== Znf750 Zinc finger protein 750 in Mus musculus ==

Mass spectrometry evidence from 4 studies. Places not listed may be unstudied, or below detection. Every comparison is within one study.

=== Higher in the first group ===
  wild-type Citrobacter rodentium infection vs uninfected — intestinal epithelial cells isolated from the colon of mice — 1.4x (n=2)
  Foxn1 overexpression vs GFP control, both in hypoxia — cultured mouse keratinocytes co-cultured with dermal fibroblasts — 3.1x
  CDAHFD vs regular chow — liver of mice — 1.6x (n=6)
  postnatal day 5 vs day 2 — oocytes isolated from mouse ovaries — 21x (n=6)
  postnatal day 15 vs day 10 — oocytes isolated from mouse ovaries — 2x (n=6)